# Rattus norvegicus Cnih4 (Cornichon family AMPA receptor auxiliary protein 4)

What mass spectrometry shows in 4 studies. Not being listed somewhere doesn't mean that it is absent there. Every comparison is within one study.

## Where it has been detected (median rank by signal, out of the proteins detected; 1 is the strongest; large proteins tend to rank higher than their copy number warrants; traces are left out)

- prostate — rank 1100 of 3900 (1 study)
- heart — rank 3100 of 5300 (2 studies, 2100 to 4200)

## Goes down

- 3D spheroid culture vs 2D monolayer culture [primary cells from DMBA-induced mammary tumours of female Wistar rats, expanded in culture]: 1.5-fold (n=5)